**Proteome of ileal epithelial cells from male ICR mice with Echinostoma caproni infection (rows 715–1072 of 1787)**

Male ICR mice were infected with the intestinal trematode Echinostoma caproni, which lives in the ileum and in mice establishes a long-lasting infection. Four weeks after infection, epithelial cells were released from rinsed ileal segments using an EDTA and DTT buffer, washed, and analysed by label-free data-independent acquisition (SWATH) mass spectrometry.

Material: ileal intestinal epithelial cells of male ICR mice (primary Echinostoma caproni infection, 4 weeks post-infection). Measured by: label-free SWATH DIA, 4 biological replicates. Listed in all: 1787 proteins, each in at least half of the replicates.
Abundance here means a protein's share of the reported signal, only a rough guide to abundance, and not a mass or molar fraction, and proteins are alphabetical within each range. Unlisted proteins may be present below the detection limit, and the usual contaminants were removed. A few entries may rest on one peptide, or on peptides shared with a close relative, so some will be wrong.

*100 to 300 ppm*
- Aars1 (Alanine--tRNA ligase, cytoplasmic)
- Abhd14b (Putative protein-lysine deacylase ABHD14B)
- Abracl (Costars family protein ABRACL)
- Acp6 (Lysophosphatidic acid phosphatase type 6)
- Acsf2 (Medium-chain acyl-CoA ligase ACSF2, mitochondrial)
- Acsl1 (Long-chain-fatty-acid--CoA ligase 1)
- Acy1 (Aminoacylase-1)
- Adsl (Adenylosuccinate lyase)
- Adss2 (Adenylosuccinate synthetase isozyme 2)
- Ahsa1 (Activator of 90 kDa heat shock protein ATPase homolog 1)
- Akr7a2 (Aflatoxin B1 aldehyde reductase member 2)
- Aldh3a2 (Aldehyde dehydrogenase family 3 member A2)
- Anp32a (Acidic leucine-rich nuclear phosphoprotein 32 family member A)
- Aoc1 (Diamine oxidase [copper-containing])
- Arl8b (ADP-ribosylation factor-like protein 8B)
- Atp2b1 (Plasma membrane calcium-transporting ATPase 1)
- Atp5me (ATP synthase F(0) complex subunit e, mitochondrial)
- Atp6v1b2 (V-type proton ATPase subunit B, brain isoform)
- B2m (Beta-2-microglobulin)
- Bub3 (Mitotic checkpoint protein BUB3)
- Camk2d (Calcium/calmodulin-dependent protein kinase type II subunit delta)
- Capg (Macrophage-capping protein)
- Caprin1 (Caprin-1)
- Cars1 (Cysteine--tRNA ligase, cytoplasmic)
- Casp1 (Caspase-1)
- Cavin1 (Caveolae-associated protein 1)
- Cd36 (Platelet glycoprotein 4)
- Cela2a (Chymotrypsin-like elastase family member 2A)
- Cope (Coatomer subunit epsilon)
- Cops3 (COP9 signalosome complex subunit 3)
- Cox6b1 (Cytochrome c oxidase subunit 6B1)
- Cpne1 (Copine-1)
- Cpne3 (Copine-3)
- Csde1 (Cold shock domain-containing protein E1)
- Cstb (Cystatin-B)
- Cth (Cystathionine gamma-lyase)
- Ctsd (Cathepsin D)
- Ctsz (Cathepsin Z)
- Cyb5b (Cytochrome b5 type B)
- Cyfip1 (Cytoplasmic FMR1-interacting protein 1)
- Cygb (Cytoglobin)
- Cyrib (CYFIP-related Rac1 interactor B)
- Defa17 (Alpha-defensin 17)
- Defa4 (Defensin alpha 4)
- Defa9 (Alpha-defensin 9)
- Dhrs11 (Dehydrogenase/reductase SDR family member 11)
- Dhrs4 (Dehydrogenase/reductase SDR family member 4)
- Dnm1l (Dynamin-1-like protein)
- Dpp4 (Dipeptidyl peptidase 4)
- Dsp (Desmoplakin)
- Ech1 (Delta(3,5)-Delta(2,4)-dienoyl-CoA isomerase, mitochondrial)
- Efhd2 (EF-hand domain-containing protein D2)
- Eftud2 (116 kDa U5 small nuclear ribonucleoprotein component)
- Eif2s2 (Eukaryotic translation initiation factor 2 subunit 2)
- Eif3b (Eukaryotic translation initiation factor 3 subunit B)
- Eif3e (Eukaryotic translation initiation factor 3 subunit E)
- Eif4a3 (Eukaryotic initiation factor 4A-III)
- Eif4g1 (Eukaryotic translation initiation factor 4 gamma 1)
- Eif6 (Eukaryotic translation initiation factor 6)
- Eml2 (Echinoderm microtubule-associated protein-like 2)
- Ero1a (ERO1-like protein alpha)
- Fabp6 (Gastrotropin)
- Fahd1 (Oxaloacetate tautomerase FAHD1, mitochondrial)
- Fdps (Farnesyl pyrophosphate synthase)
- Fgg (Fibrinogen gamma chain)
- Fhl1 (Four and a half LIM domains protein 1)
- Fis1 (Mitochondrial fission 1 protein)
- Fubp1 (Far upstream element-binding protein 1)
- Gale (UDP-glucose 4-epimerase)
- Galm (Galactose mutarotase)
- Gbp2 (Guanylate-binding protein 2)
- Gimap4 (GTPase IMAP family member 4)
- Gmfb (Glia maturation factor beta)
- Gnas (Guanine nucleotide-binding protein G(s) subunit alpha isoforms short)
- Gng12 (Guanine nucleotide-binding protein G(I)/G(S)/G(O) subunit gamma-12)
- Grhpr (Glyoxylate reductase/hydroxypyruvate reductase)
- Grpel1 (GrpE protein homolog 1, mitochondrial)
- Gsdmd (Gasdermin-D)
- Gstk1 (Glutathione S-transferase kappa 1)
- Gstm5 (Glutathione S-transferase Mu 5)
- Guk1 (Guanylate kinase)
- H2-Aa (H-2 class II histocompatibility antigen, A-Q alpha chain)
- H2-K1 (H-2 class I histocompatibility antigen, K-Q alpha chain)
- Hibch (3-hydroxyisobutyryl-CoA hydrolase, mitochondrial)
- Hint1 (Adenosine 5'-monophosphoramidase HINT1)
- Hist1h2bp (Histone H2B type 1-P)
- Hmgb2 (High mobility group protein B2)
- Hsd17b11 (Estradiol 17-beta-dehydrogenase 11)
- Hsd17b12 (Very-long-chain 3-oxoacyl-CoA reductase)
- Hsph1 (Heat shock protein 105 kDa)
- Hyi (Putative hydroxypyruvate isomerase)
- Iars2 (Isoleucine--tRNA ligase, mitochondrial)
- Idi1 (Isopentenyl-diphosphate Delta-isomerase 1)
- Ilf2 (Interleukin enhancer-binding factor 2)
- Ilk (Scaffold protein ILK)
- Immt (MICOS complex subunit Mic60)
- Impdh2 (Inosine-5'-monophosphate dehydrogenase 2)
- Ipo7 (Importin-7)
- Itga3 (Integrin alpha-3)
- Itga6 (Integrin alpha-6)
- Itgav (Integrin alpha-V)
- Kctd12 (BTB/POZ domain-containing protein KCTD12)
- Klk1 (Kallikrein-1)
- Lamb1 (Laminin subunit beta-1)
- Lamp1 (Lysosome-associated membrane glycoprotein 1)
- Lamp2 (Lysosome-associated membrane glycoprotein 2)
- Lars1 (Leucine--tRNA ligase, cytoplasmic)
- Letm1 (Mitochondrial proton/calcium exchanger protein)
- Lman2 (Vesicular integral-membrane protein VIP36)
- M6pr (Cation-dependent mannose-6-phosphate receptor)
- Mapre1 (Microtubule-associated protein RP/EB family member 1)
- Mgst1 (Microsomal glutathione S-transferase 1)
- Mtatp8 (ATP synthase F(0) complex subunit 8)
- Myo6 (Unconventional myosin-VI)
- Mzb1 (Marginal zone B- and B1-cell-specific protein)
- Naaladl1 (Aminopeptidase NAALADL1)
- Naprt (Nicotinate phosphoribosyltransferase)
- Nasp (Nuclear autoantigenic sperm protein)
- Nid1 (Nidogen-1)
- Nras (GTPase NRas)
- Nt5c (5'(3')-deoxyribonucleotidase, cytosolic type)
- P01794 (Ig heavy chain V region HPCG14)
- Pafah1b2 (Platelet-activating factor acetylhydrolase IB subunit alpha2)
- Pcbd1 (Pterin-4-alpha-carbinolamine dehydratase)
- Pdcd6 (Programmed cell death protein 6)
- Pdhb (Pyruvate dehydrogenase E1 component subunit beta, mitochondrial)
- Pfas (Phosphoribosylformylglycinamidine synthase)
- Pfkl (ATP-dependent 6-phosphofructokinase, liver type)
- Pigr (Polymeric immunoglobulin receptor)
- Pla2g4a (Cytosolic phospholipase A2)
- Plp2 (Proteolipid protein 2)
- Ppp1ca (Serine/threonine-protein phosphatase PP1-alpha catalytic subunit)
- Ppp1cb (Serine/threonine-protein phosphatase PP1-beta catalytic subunit)
- Prdx4 (Peroxiredoxin-4)
- Prmt1 (Protein arginine N-methyltransferase 1)
- Psmb5 (Proteasome subunit beta type-5)
- Psmc5 (26S proteasome regulatory subunit 8)
- Psmc6 (26S proteasome regulatory subunit 10B)
- Psmd4 (26S proteasome non-ATPase regulatory subunit 4)
- Psmd8 (26S proteasome non-ATPase regulatory subunit 8)
- Ptgr2 (Prostaglandin reductase 2)
- Ptprc (Receptor-type tyrosine-protein phosphatase C)
- Puf60 (Poly(U)-binding-splicing factor PUF60)
- Pura (Transcriptional activator protein Pur-alpha)
- Purb (Transcriptional regulator protein Pur-beta)
- Pycard (Apoptosis-associated speck-like protein containing a CARD)
- Pycr3 (Pyrroline-5-carboxylate reductase 3)
- Rab10 (Ras-related protein Rab-10)
- Rab5a (Ras-related protein Rab-5A)
- Raly (RNA-binding protein Raly)
- Reep5 (Receptor expression-enhancing protein 5)
- Reg3b (Regenerating islet-derived protein 3-beta)
- Rfk (Riboflavin kinase)
- Rnpep (Aminopeptidase B)
- Rpl21 (Large ribosomal subunit protein eL21)
- Rpl22l1 (Ribosomal protein eL22-like 1)
- Rpl32 (Large ribosomal subunit protein eL32)
- Rpn2 (Dolichyl-diphosphooligosaccharide--protein glycosyltransferase subunit 2)
- Rps10 (Small ribosomal subunit protein eS10)
- Rtcb (RNA-splicing ligase RtcB homolog)
- Ruvbl2 (RuvB-like 2)
- S100a11 (Protein S100-A11)
- Sec13 (Protein SEC13 homolog)
- Sec23b (Protein transport protein Sec23B)
- Sec61b (Protein transport protein Sec61 subunit beta)
- Septin7 (Septin-7)
- Septin9 (Septin-9)
- Serpinh1 (Serpin H1)
- Sf3b1 (Splicing factor 3B subunit 1)
- Sh3bgrl (Adapter Sh3bgrl)
- Skp1 (S-phase kinase-associated protein 1)
- Slc25a4 (ADP/ATP translocase 1)
- Slc27a4 (Long-chain fatty acid transport protein 4)
- Snrnp70 (U1 small nuclear ribonucleoprotein 70 kDa)
- Snrpe (Small nuclear ribonucleoprotein E)
- Srm (Spermidine synthase)
- Srsf2 (Serine/arginine-rich splicing factor 2)
- Ssr4 (Translocon-associated protein subunit delta)
- Sult1b1 (Sulfotransferase 1B1)
- Tgm2 (Protein-glutamine gamma-glutamyltransferase 2)
- Thop1 (Thimet oligopeptidase)
- Tnpo1 (Transportin-1)
- Tpm2 (Tropomyosin beta chain)
- Txndc12 (Thioredoxin domain-containing protein 12)
- Ube2i (SUMO-conjugating enzyme UBC9)
- Ube2l3 (Ubiquitin-conjugating enzyme E2 L3)
- Uso1 (General vesicular transport factor p115)
- Vars1 (Valine--tRNA ligase)
- Yars1 (Tyrosine--tRNA ligase, cytoplasmic)
- Ybx1 (Y-box-binding protein 1)
- Ykt6 (Synaptobrevin homolog YKT6)

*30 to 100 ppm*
- Abce1 (ATP-binding cassette sub-family E member 1)
- Acaca (Acetyl-CoA carboxylase 1)
- Ace (Angiotensin-converting enzyme)
- Actl6a (Actin-like protein 6A)
- Ahsg (Alpha-2-HS-glycoprotein)
- Aldh5a1 (Succinate-semialdehyde dehydrogenase, mitochondrial)
- Anp32b (Acidic leucine-rich nuclear phosphoprotein 32 family member B)
- Apeh (Acylamino-acid-releasing enzyme)
- Api5 (Apoptosis inhibitor 5)
- Apmap (Adipocyte plasma membrane-associated protein)
- Asah1 (Acid ceramidase)
- Asns (Asparagine synthetase [glutamine-hydrolyzing])
- Atp1b3 (Sodium/potassium-transporting ATPase subunit beta-3)
- Atp5mf (ATP synthase F(0) complex subunit f, mitochondrial)
- Atp5mk (ATP synthase F(0) complex subunit k, mitochondrial)
- B4galnt2 (Beta-1,4 N-acetylgalactosaminyltransferase 2)
- Bcap31 (B-cell receptor-associated protein 31)
- Bcat2 (Branched-chain-amino-acid aminotransferase, mitochondrial)
- Blvra (Biliverdin reductase A)
- Cd81 (CD81 antigen)
- Cdhr2 (Cadherin-related family member 2)
- Cela1 (Chymotrypsin-like elastase family member 1)
- Cela3b (Chymotrypsin-like elastase family member 3B)
- Cfh (Complement factor H)
- Cfl2 (Cofilin-2)
- Chmp2a (Charged multivesicular body protein 2a)
- Clca4a (Calcium-activated chloride channel regulator 4A)
- Clps (Colipase)
- Cnot1 (CCR4-NOT transcription complex subunit 1)
- Comt (Catechol O-methyltransferase)
- Copz1 (Coatomer subunit zeta-1)
- Cox5a (Cytochrome c oxidase subunit 5A, mitochondrial)
- Cox6c (Cytochrome c oxidase subunit 6C)
- Cp (Ceruloplasmin)
- Crip1 (Cysteine-rich protein 1)
- Crot (Peroxisomal carnitine O-octanoyltransferase)
- Ctnnd1 (Catenin delta-1)
- Cyp3a13 (Cytochrome P450 3A13)
- Dad1 (Dolichyl-diphosphooligosaccharide--protein glycosyltransferase subunit DAD1)
- Dbnl (Drebrin-like protein)
- Dcps (m7GpppX diphosphatase)
- Defa5 (Alpha-defensin 5)
- Dlat (Dihydrolipoyllysine-residue acetyltransferase component of pyruvate dehydrogenase complex, mitochondrial)
- Dnaja2 (DnaJ homolog subfamily A member 2)
- Dnm2 (Dynamin-2)
- Dpep1 (Dipeptidase 1)
- Dpyd (Dihydropyrimidine dehydrogenase [NADP(+)])
- Eea1 (Early endosome antigen 1)
- Ehd1 (EH domain-containing protein 1)
- Eif1ax (Eukaryotic translation initiation factor 1A, X-chromosomal)
- Eif3h (Eukaryotic translation initiation factor 3 subunit H)
- Eif5 (Eukaryotic translation initiation factor 5)
- Endog (Endonuclease G, mitochondrial)
- Fabp5 (Fatty acid-binding protein 5)
- Fah (Fumarylacetoacetase)
- Farsa (Phenylalanine--tRNA ligase alpha subunit)
- Gk (Glycerol kinase)
- Glod5 (Glyoxalase domain-containing protein 5)
- Glrx (Glutaredoxin-1)
- Gnaq (Guanine nucleotide-binding protein G(q) subunit alpha)
- Golga2 (Golgin subfamily A member 2)
- Gpa33 (Cell surface A33 antigen)
- Gps1 (COP9 signalosome complex subunit 1)
- Gpx1 (Glutathione peroxidase 1)
- Grb2 (Growth factor receptor-bound protein 2)
- Gstm2 (Glutathione S-transferase Mu 2)
- Hagh (Hydroxyacylglutathione hydrolase, mitochondrial)
- Hnrnph2 (Heterogeneous nuclear ribonucleoprotein H2)
- Hnrnpul2 (Heterogeneous nuclear ribonucleoprotein U-like protein 2)
- Hspb1 (Heat shock protein beta-1)
- Idh3g (Isocitrate dehydrogenase [NAD] subunit gamma 1, mitochondrial)
- Iqgap2 (Ras GTPase-activating-like protein IQGAP2)
- Itgb2 (Integrin beta-2)
- Itgb3 (Integrin beta-3)
- Itgb4 (Integrin beta-4)
- Itpa (Inosine triphosphate pyrophosphatase)
- Khdrbs1 (KH domain-containing, RNA-binding, signal transduction-associated protein 1)
- Khk (Ketohexokinase)
- Lamc1 (Laminin subunit gamma-1)
- Lgals3bp (Galectin-3-binding protein)
- Lims1 (LIM and senescent cell antigen-like-containing domain protein 1)
- Lmnb1 (Lamin-B1)
- Lrba (Lipopolysaccharide-responsive and beige-like anchor protein)
- Lum (Lumican)
- Lxn (Latexin)
- Mcm2 (DNA replication licensing factor MCM2)
- Mcm6 (DNA replication licensing factor MCM6)
- Mdp1 (Magnesium-dependent phosphatase 1)
- Mgll (Monoglyceride lipase)
- Mif (Macrophage migration inhibitory factor)
- Mpdu1 (Mannose-P-dolichol utilization defect 1 protein)
- Mybbp1a (Myb-binding protein 1A)
- Myl12b (Myosin regulatory light chain 12B)
- Myl9 (Myosin regulatory light polypeptide 9)
- Myo1d (Unconventional myosin-Id)
- Naxd (ATP-dependent (S)-NAD(P)H-hydrate dehydratase)
- Nckap1 (Nck-associated protein 1)
- Nedd4 (E3 ubiquitin-protein ligase NEDD4)
- Nptn (Neuroplastin)
- Nsun2 (RNA cytosine C(5)-methyltransferase NSUN2)
- Nudt16l1 (Tudor-interacting repair regulator protein)
- Opa1 (Dynamin-like GTPase OPA1, mitochondrial)
- Ostf1 (Osteoclast-stimulating factor 1)
- Pafah1b1 (Platelet-activating factor acetylhydrolase IB subunit beta)
- Pak2 (Serine/threonine-protein kinase PAK 2)
- Pdlim3 (PDZ and LIM domain protein 3)
- Pdlim5 (PDZ and LIM domain protein 5)
- Pfdn1 (Prefoldin subunit 1)
- Pglyrp1 (Peptidoglycan recognition protein 1)
- Pgrmc1 (Membrane-associated progesterone receptor component 1)
- Pgrmc2 (Membrane-associated progesterone receptor component 2)
- Pitpna (Phosphatidylinositol transfer protein alpha isoform)
- Pitpnb (Phosphatidylinositol transfer protein beta isoform)
- Plaa (Phospholipase A-2-activating protein)
- Pnlip (Pancreatic triacylglycerol lipase)
- Ppid (Peptidyl-prolyl cis-trans isomerase D)
- Ppp1r7 (Protein phosphatase 1 regulatory subunit 7)
- Prkacb (cAMP-dependent protein kinase catalytic subunit beta)
- Prpf8 (Pre-mRNA-processing-splicing factor 8)
- Prss2 (Anionic trypsin-2)
- Psap (Prosaposin)
- Psmb7 (Proteasome subunit beta type-7)
- Psmb8 (Proteasome subunit beta type-8)
- Psmc1 (26S proteasome regulatory subunit 4)
- Psmc4 (26S proteasome regulatory subunit 6B)
- Ptp4a2 (Protein tyrosine phosphatase type IVA 2)
- Ptpa (Serine/threonine-protein phosphatase 2A activator)
- Rab1b (Ras-related protein Rab-1B)
- Rab21 (Ras-related protein Rab-21)
- Rab5b (Ras-related protein Rab-5B)
- Rab8b (Ras-related protein Rab-8B)
- Rap1a (Ras-related protein Rap-1A)
- Rap1b (Ras-related protein Rap-1b)
- Rexo2 (Oligoribonuclease, mitochondrial)
- Rida (2-iminobutanoate/2-iminopropanoate deaminase)
- Rpl36 (Large ribosomal subunit protein eL36)
- Rps6ka1 (Ribosomal protein S6 kinase alpha-1)
- Scfd1 (Sec1 family domain-containing protein 1)
- Sec22b (Vesicle-trafficking protein SEC22b)
- Sf1 (Splicing factor 1)
- Sgcd (Delta-sarcoglycan)
- Sgta (Small glutamine-rich tetratricopeptide repeat-containing protein alpha)
- Snrnp200 (U5 small nuclear ribonucleoprotein 200 kDa helicase)
- Snrpd2 (Small nuclear ribonucleoprotein Sm D2)
- Spcs2 (Signal peptidase complex subunit 2)
- Spcs3 (Signal peptidase complex subunit 3)
- Srsf1 (Serine/arginine-rich splicing factor 1)
- Strap (Serine-threonine kinase receptor-associated protein)
- Sugt1 (Protein SGT1 homolog)
- Sumo2 (Small ubiquitin-related modifier 2)
- Suox (Sulfite oxidase, mitochondrial)
- Tbca (Tubulin-specific chaperone A)
- Tfrc (Transferrin receptor protein 1)
- Tln2 (Talin-2)
- Tmed4 (Transmembrane emp24 domain-containing protein 4)
- Tmem109 (Voltage-gated monoatomic cation channel TMEM109)
- Tmem33 (Transmembrane protein 33)
- Tnpo3 (Transportin-3)
- Tpm3 (Tropomyosin alpha-3 chain)
- Trappc3 (Trafficking protein particle complex subunit 3)
- Tubb2a (Tubulin beta-2A chain)
- Uap1 (UDP-N-acetylhexosamine pyrophosphorylase)
- Uba2 (SUMO-activating enzyme subunit 2)
- Vamp3 (Vesicle-associated membrane protein 3)
- Vdac2 (Non-selective voltage-gated ion channel VDAC2)
- Xkr7 (XK-related protein 7)
- Ythdf3 (YTH domain-containing family protein 3)